**Zea mays LOC100217188, Heat shock 70 kDa protein 14 [A0A804Q0Y8]**

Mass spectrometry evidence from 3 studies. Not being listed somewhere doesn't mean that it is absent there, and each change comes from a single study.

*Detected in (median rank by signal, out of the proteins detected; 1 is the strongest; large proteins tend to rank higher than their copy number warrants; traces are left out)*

* leaf; #410 of 1500 (1 study)
* root (Zea mays with Herbaspirillum seropedicae); #390 of 1000 (1 study)
* root; #400 of 1000 (2 studies, 300 to 490)

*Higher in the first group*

* leaves of popcorn inbred line L80 (low nitrogen use efficiency) at V6 stage | low nitrogen (10% N) vs high nitrogen (100% N) | 1.6x (n=3)